**Prostaglandin E synthase (PTGES) in Equus caballus**

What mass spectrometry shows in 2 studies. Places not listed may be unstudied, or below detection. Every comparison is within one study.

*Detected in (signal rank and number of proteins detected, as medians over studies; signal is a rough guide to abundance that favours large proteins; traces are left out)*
deep digital flexor tendon — #720 of 3900 (1 study)
common digital extensor tendon — #970 of 3800 (1 study)
superficial digital flexor tendon — #1300 of 4600 (1 study)

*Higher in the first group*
day 12 vs day 10 of gestation [embryos of light-breed mares]: quantified only in Day 12 (n=5)